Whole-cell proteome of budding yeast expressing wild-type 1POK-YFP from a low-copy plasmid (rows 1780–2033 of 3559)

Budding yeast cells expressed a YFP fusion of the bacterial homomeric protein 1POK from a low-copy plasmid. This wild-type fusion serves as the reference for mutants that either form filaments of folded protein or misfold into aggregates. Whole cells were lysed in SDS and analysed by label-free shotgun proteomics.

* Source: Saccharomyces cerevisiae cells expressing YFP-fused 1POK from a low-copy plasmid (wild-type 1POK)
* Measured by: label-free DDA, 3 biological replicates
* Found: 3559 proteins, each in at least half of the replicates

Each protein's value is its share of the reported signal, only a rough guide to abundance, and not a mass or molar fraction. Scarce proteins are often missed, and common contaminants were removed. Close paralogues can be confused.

Oligomycin resistance ATP-dependent permease YOR1 (YOR1): 67 ppm; Protein kinase-like protein SCY1 (SCY1): 67 ppm; Exportin-T (LOS1): 67 ppm; Bud site selection protein 20 (BUD20): 67 ppm; [PIN+] prion protein RNQ1 (RNQ1): 67 ppm; Serine/arginine (SR)-type shuttling mRNA binding protein HRB1 (HRB1): 67 ppm; Small ribosomal subunit protein uS5m (MRPS5): 67 ppm; Vacuolar protein sorting-associated protein 75 (VPS75): 67 ppm; Putative oxidoreductase TDA3 (TDA3): 67 ppm; 25S rRNA (cytosine(2278)-C(5))-methyltransferase (RCM1): 67 ppm; Palmitoyltransferase AKR1 (AKR1): 66 ppm; Uncharacterized WD repeat-containing protein YNL035C (YNL035C): 66 ppm; Transcription elongation factor 1 (ELF1): 66 ppm; Negative cofactor 2 complex subunit beta (NCB2): 66 ppm; (R,R)-butanediol dehydrogenase (BDH1): 66 ppm; Actin-like protein ARP8 (ARP8): 66 ppm; Ubiquitin carboxyl-terminal hydrolase 14 (UBP14): 66 ppm; Stress protein DDR48 (DDR48): 66 ppm; Dehydrodolichyl diphosphate synthase complex subunit NUS1 (NUS1): 66 ppm; Translation initiation factor eIF2B subunit delta (GCD2): 66 ppm; Thiosulfate sulfurtransferase RDL2, mitochondrial (RDL2): 66 ppm; Serine/threonine-protein kinase PTK2/STK2 (PTK2): 66 ppm.
Protein WHI3 (WHI3): 66 ppm; Alpha N-terminal protein methyltransferase 1 (TAE1): 65 ppm; Alpha-ketoglutarate dehydrogenase subunit 4, mitochondrial (YMR31): 65 ppm; Vacuolar ATPase assembly protein VMA22 (VMA22): 65 ppm; Exocyst complex component SEC5 (SEC5): 65 ppm; Succinate dehydrogenase [ubiquinone] iron-sulfur subunit, mitochondrial (SDH2): 65 ppm; Uncharacterized protein YMR295C (YMR295C): 65 ppm; Family of serine hydrolases 3 (FSH3): 65 ppm; ATP synthase subunit H, mitochondrial (ATP14): 65 ppm; Monothiol glutaredoxin-4 (GRX4): 65 ppm; Protein GTS1 (GTS1): 65 ppm; Protein farnesyltransferase/geranylgeranyltransferase type-1 subunit alpha (RAM2): 65 ppm; Proteasome chaperone 1 (PBA1): 65 ppm; 18S rRNA (guanine(1575)-N(7))-methyltransferase (BUD23): 65 ppm; Trafficking protein particle complex subunit BET3 (BET3): 64 ppm; Mitochondrial intermembrane space cysteine motif-containing protein MIX17 (MIX17): 64 ppm; Transaldolase NQM1 (NQM1): 64 ppm; RNA exonuclease 4 (REX4): 64 ppm; Family of serine hydrolases 2 (FSH2): 64 ppm; Co-chaperone protein SBA1 (SBA1): 64 ppm; Sphingoid long chain base kinase 4 (LCB4): 64 ppm; SAGA complex/transcription factor TFIID complex subunit TAF12 (TAF12): 64 ppm.
Suppressor of glycerol defect protein 1 (SGD1): 64 ppm; mRNA cap guanine-N(7) methyltransferase (ABD1): 64 ppm; SIT4-associating protein SAP155 (SAP155): 64 ppm; Transcriptional regulatory protein DOT6 (DOT6): 64 ppm; CRAL-TRIO domain-containing protein YKL091C (YKL091C): 64 ppm; Auxilin-like clathrin uncoating factor SWA2 (SWA2): 64 ppm; Exosome complex protein LRP1 (LRP1): 64 ppm; Nucleolar complex-associated protein 3 (NOC3): 64 ppm; Protein transport protein SEC22 (SEC22): 63 ppm; Signal recognition particle subunit SRP21 (SRP21): 63 ppm; Protein PAL1 (PAL1): 63 ppm; ERAD-associated E3 ubiquitin-protein ligase component HRD3 (HRD3): 63 ppm; SMY2 homolog 2 (SYH1): 63 ppm; Uncharacterized protein YNL208W (YNL208W): 63 ppm; ATP-dependent RNA helicase FAL1 (FAL1): 63 ppm; DNA repair protein RAD50 (RAD50): 63 ppm; tRNA (guanine(9)-N1)-methyltransferase (TRM10): 63 ppm; GTP-binding protein YPT10 (YPT10): 63 ppm; Putative cystathionine gamma-synthase YML082W (YML082W): 63 ppm; Threonylcarbamoyl-AMP synthase (SUA5): 63 ppm; Nicotinamide/nicotinic acid mononucleotide adenylyltransferase 1 (NMA1): 63 ppm; RNA polymerase II subunit A C-terminal domain phosphatase (FCP1): 62 ppm.
High-affinity glutamine permease (GNP1): 62 ppm; Growth regulation protein (WHI2): 62 ppm; Serine/threonine-protein kinase HRK1 (HRK1): 62 ppm; Nuclear control of ATPase protein 2 (NCA2): 62 ppm; BEM1-interacting protein 2 (BOI2): 62 ppm; Regulatory protein SWI6 (SWI6): 62 ppm; Probable prephenate dehydratase (PHA2): 62 ppm; NAD(P)H-hydrate epimerase (NNR1): 62 ppm; Golgi to ER traffic protein 2 (GET2): 62 ppm; Cyclin-dependent kinases regulatory subunit (CKS1): 62 ppm; Binder of USO1 and GRH1 protein 1 (BUG1): 62 ppm; 5'-deoxynucleotidase YBR242W (YBR242W): 62 ppm; Large ribosomal subunit protein bL9m (MRPL50): 61 ppm; Very long-chain fatty acid transport protein (FAT1): 61 ppm; Uncharacterized protein RSN1 (RSN1): 61 ppm; E3 ubiquitin-protein ligase PEP5 (PEP5): 61 ppm; Probable alpha-1,6-mannosyltransferase MNN10 (MNN10): 61 ppm; N-alpha-acetyltransferase 30 (MAK3): 61 ppm; 20S-pre-rRNA D-site endonuclease NOB1 (NOB1): 61 ppm; Presequence translocated-associated motor subunit PAM17, mitochondrial (PAM17): 61 ppm; Vacuolar protein sorting-associated protein 17 (VPS17): 61 ppm; Serine/threonine-protein kinase TOR2 (TOR2): 61 ppm.
Ethanolamine-phosphate cytidylyltransferase (ECT1): 61 ppm; Mediator of RNA polymerase II transcription subunit 10 (NUT2): 61 ppm; Small ribosomal subunit protein uS8m (MRPS8): 61 ppm; Coenzyme A biosynthesis protein 3 (CAB3): 61 ppm; Uncharacterized ABC transporter ATP-binding protein YDR061W (YDR061W): 61 ppm; Trans-aconitate 3-methyltransferase (TMT1): 61 ppm; Protein EAP1 (EAP1): 61 ppm; THO complex subunit HPR1 (HPR1): 61 ppm; Lanosterol synthase ERG7 (ERG7): 61 ppm; Replication factor C subunit 5 (RFC5): 61 ppm; Endochitinase (CTS1): 61 ppm; GTPase-GDP dissociation stimulator BEM4 (BEM4): 61 ppm; Protoporphyrinogen oxidase (HEM14): 61 ppm; Low-affinity glucose transporter HXT3 (HXT3): 60 ppm; HAT1-interacting factor 1 (HIF1): 60 ppm; Factor arrest protein 8 (FAR8): 60 ppm; NAD(+) kinase (UTR1): 60 ppm; Serine/threonine protein kinase KIN1 (KIN1): 60 ppm; Verprolin (VRP1): 60 ppm; Translation machinery-associated protein 16 (TMA16): 60 ppm; D-amino-acid N-acetyltransferase HPA3 (HPA3): 60 ppm; RNA-binding protein RMD9, mitochondrial (RMD9): 60 ppm.
Uroporphyrinogen-III synthase (HEM4): 60 ppm; Phosphatidylserine decarboxylase proenzyme 1, mitochondrial (PSD1): 60 ppm; Alpha-mannosidase (AMS1): 60 ppm; DNA repair and recombination protein RDH54 (RDH54): 60 ppm; High-affinity glucose transporter HXT2 (HXT2): 60 ppm; E3 ubiquitin-protein ligase HEL2 (HEL2): 60 ppm; Recyclin-1 (RCY1): 60 ppm; Vacuolar protein sorting-associated protein IST1 (IST1): 60 ppm; Probable 26S proteasome regulatory subunit p27 (NAS2): 60 ppm; Uncharacterized protein YDL144C (YDL144C): 60 ppm; Serine/threonine-protein phosphatase PP1-1 (SIT4): 60 ppm; ATP synthase subunit e, mitochondrial (TIM11): 60 ppm; Endopolyphosphatase (PPN1): 59 ppm; Vacuolar protein-sorting-associated protein 60 (VPS60): 59 ppm; Glucose N-acetyltransferase 1 (GNT1): 59 ppm; Kynurenine 3-monooxygenase (BNA4): 59 ppm; LSM complex subunit LSM2 (LSM2): 59 ppm; Transcription initiation factor IIE subunit alpha (TFA1): 59 ppm; Small ribosomal subunit protein uS2m (MRP4): 59 ppm; Protein OS-9 homolog (YOS9): 59 ppm; Casein kinase I homolog 1 (YCK1): 59 ppm; UPF0642 protein YBL028C (YBL028C): 59 ppm.
Protein FYV8 (FYV8): 59 ppm; Uncharacterized protein YHR127W (YHR127W): 59 ppm; Casein kinase I homolog HRR25 (HRR25): 59 ppm; Increased sodium tolerance protein 2 (IST2): 59 ppm; U3 small nucleolar RNA-associated protein 11 (UTP11): 59 ppm; MICOS complex subunit MIC19 (MIC19): 59 ppm; Uncharacterized protein YGR266W (YGR266W): 59 ppm; General transcription and DNA repair factor IIH helicase subunit XPD/RAD3 (RAD3): 59 ppm; Ribose-phosphate pyrophosphokinase 2 (PRS2): 59 ppm; Mitochondrial inner membrane i-AAA protease supercomplex subunit MGR1 (MGR1): 59 ppm; Transcriptional repressor OPI1 (OPI1): 59 ppm; Riboflavin kinase (FMN1): 58 ppm; Vacuolar serine-type carboxypeptidase ATG42 (ATG42): 58 ppm; Inorganic phosphate transporter PHO84 (PHO84): 58 ppm; Probable quinone oxidoreductase (ZTA1): 58 ppm; Probable 1,3-beta-glucanosyltransferase GAS3 (GAS3): 58 ppm; Ribosomal RNA-processing protein 7 (RRP7): 58 ppm; Tryptophan--tRNA ligase, mitochondrial (MSW1): 58 ppm; ER-derived vesicles protein ERV29 (ERV29): 58 ppm; 4-hydroxy-4-methyl-2-oxoglutarate aldolase (YER010C): 58 ppm; Transcription initiation factor IIF subunit alpha (TFG1): 58 ppm; Alpha1-proteinase inhibitor-degradation deficient protein 37 (ADD37): 58 ppm.
COMPASS component SWD2 (SWD2): 58 ppm; Biotin synthase, mitochondrial (BIO2): 58 ppm; GPN-loop GTPase 2 (GPN2): 58 ppm; Transcriptional regulatory protein UME1 (UME1): 58 ppm; Diphthine--ammonia ligase (DPH6): 58 ppm; Protein VHS2 (VHS2): 58 ppm; Kinesin-related protein SMY1 (SMY1): 57 ppm; Cytoplasmic tRNA 2-thiolation protein 2 (NCS2): 57 ppm; Lysophosphatidic acid:oleoyl-CoA acyltransferase 1 (LOA1): 57 ppm; BEM1-interacting protein 1 (BOI1): 57 ppm; NAD-capped RNA hydrolase NPY1 (NPY1): 57 ppm; Nucleus-vacuole junction protein 2 (NVJ2): 57 ppm; mRNA stability protein IGO2 (IGO2): 57 ppm; Ubiquitin-conjugating enzyme E2 7 (UBC7): 57 ppm; Large ribosomal subunit protein mL40 (MRPL28): 57 ppm; Single-stranded DNA-binding protein RIM1, mitochondrial (RIM1): 57 ppm; Small ribosomal subunit protein uS15m (MRPS28): 57 ppm; Guanine nucleotide-binding protein subunit beta (STE4): 57 ppm; Cullin-associated NEDD8-dissociated protein 1 homolog (LAG2): 57 ppm; Small ribosomal subunit protein mS35 (RSM24): 57 ppm; Small nuclear ribonucleoprotein Sm D1 (SMD1): 57 ppm; ATP-dependent RNA helicase DBP6 (DBP6): 57 ppm.
Transcriptional regulatory protein RXT2 (RXT2): 57 ppm; PAN2-PAN3 deadenylation complex catalytic subunit PAN2 (PAN2): 56 ppm; tRNA-dihydrouridine(16/17) synthase [NAD(P)(+)] (DUS1): 56 ppm; Nucleoporin NUP116/NSP116 (NUP116): 56 ppm; Probable NADPH:adrenodoxin oxidoreductase, mitochondrial (ARH1): 56 ppm; Protein SKG3 (SKG3): 56 ppm; Tyrosine-protein phosphatase CDC14 (CDC14): 56 ppm; Peroxisomal membrane protein PMP27 (PEX11): 56 ppm; DASH complex subunit DAD3 (DAD3): 56 ppm; Sorting nexin-4 (SNX4): 56 ppm; Small ribosomal subunit protein mS26 (PET123): 56 ppm; Lysophospholipase NTE1 (NTE1): 56 ppm; Small ribosomal subunit protein mS46 (RSM28): 56 ppm; Pre-mRNA-splicing factor ATP-dependent RNA helicase PRP22 (PRP22): 56 ppm; Transaminated amino acid decarboxylase (ARO10): 56 ppm; Actin-related protein 2/3 complex subunit 1 (ARC40): 56 ppm; DNA primase large subunit (PRI2): 56 ppm; Large ribosomal subunit protein uL10m (MRPL11): 56 ppm; GTP-binding protein RHO5 (RHO5): 56 ppm; Hexaprenyl pyrophosphate synthase, mitochondrial (COQ1): 56 ppm; DNA-directed RNA polymerase III subunit RPC8 (RPC25): 55 ppm; Inorganic pyrophosphatase, mitochondrial (PPA2): 55 ppm.
Transcription regulatory protein SNF2 (SNF2): 55 ppm; rRNA-processing protein FCF2 (FCF2): 55 ppm; Replication factor A protein 3 (RFA3): 55 ppm; DNA-directed RNA polymerases I, II, and III subunit RPABC5 (RPB10): 55 ppm; Protein TBF1 (TBF1): 55 ppm; DBF2 kinase activator protein MOB1 (MOB1): 55 ppm; Mitochondrial inner membrane m-AAA protease component YTA10 (AFG3): 55 ppm; Pre-mRNA-splicing factor SNU114 (SNU114): 55 ppm; Pre-mRNA-splicing factor ATP-dependent RNA helicase-like protein PRP2 (PRP2): 55 ppm; General negative regulator of transcription subunit 2 (CDC36): 55 ppm; Protein MUM2 (MUM2): 55 ppm; Sorting nexin-3 (SNX3): 55 ppm; Nucleoporin NUP120 (NUP120): 55 ppm; Uncharacterized protein YJR142W (YJR142W): 55 ppm; tRNA-splicing endonuclease subunit SEN34 (SEN34): 55 ppm; Elongator complex protein 4 (ELP4): 55 ppm; GPI transamidase component GAA1 (GAA1): 55 ppm; Mitochondrial translation factor 2 (MTF2): 55 ppm; Damage response protein 1 (DAP1): 55 ppm; Protein SSO1 (SSO1): 55 ppm; Glutathione-specific gamma-glutamylcyclotransferase (GCG1): 55 ppm; Phosphopantothenoylcysteine decarboxylase subunit VHS3 (VHS3): 54 ppm.
Peroxisomal membrane protein PEX25 (PEX25): 54 ppm; Phosphatidic acid phosphohydrolase 1 (PAH1): 54 ppm; Adenylate kinase isoenzyme 6 homolog FAP7 (FAP7): 54 ppm; Phosphoglycerate mutase 2 (GPM2): 54 ppm; U2 small nuclear ribonucleoprotein A' (LEA1): 54 ppm; mRNA stability protein IGO1 (IGO1): 54 ppm; Ribonuclease P protein component, mitochondrial (RPM2): 54 ppm; Large ribosomal subunit protein bL17m (MRPL8): 54 ppm; U3 small nucleolar RNA-associated protein 12 (DIP2): 54 ppm; UPF0303 protein YBR137W (YBR137W): 54 ppm; Nucleoporin NUP49/NSP49 (NUP49): 54 ppm; eIF-2-alpha kinase GCN2 (GCN2): 54 ppm; Ribosome biogenesis protein UTP30 (UTP30): 54 ppm; Vacuolar membrane protein PEP3 (PEP3): 54 ppm; Uncharacterized vacuolar membrane protein YNL115C (YNL115C): 54 ppm; Serine/threonine-protein kinase BCK1/SLK1/SSP31 (BCK1): 54 ppm; Uncharacterized protein YMR209C (YMR209C): 53 ppm; Oligoribonuclease, mitochondrial (REX2): 53 ppm; Protein STB3 (STB3): 53 ppm; Thiamine pyrophosphokinase (THI80): 53 ppm; Small ribosomal subunit protein mS27 (MRP13): 53 ppm; CDC48-associated ubiquitin-like/zinc finger protein 1 (CUZ1): 53 ppm.
Serine/threonine-protein kinase TOR1 (TOR1): 53 ppm; Small ribosomal subunit protein mS45 (MRPS35): 53 ppm; Ino eighty subunit 3 (IES3): 53 ppm; Conserved oligomeric Golgi complex subunit 1 (COG1): 53 ppm; Ribosome biogenesis protein 15 (NOP15): 53 ppm; Long-chain-fatty-acid--CoA ligase 3 (FAA3): 53 ppm; Ribosome biogenesis protein NOP53 (NOP53): 53 ppm; Xylulose kinase (XKS1): 53 ppm; tRNA threonylcarbamoyladenosine dehydratase 1 (TCD1): 53 ppm; Protein PTI1 (PTI1): 53 ppm; Meiotic sister-chromatid recombination protein 3 (MSC3): 53 ppm; Small ribosomal subunit protein uS9m (MRPS9): 53 ppm.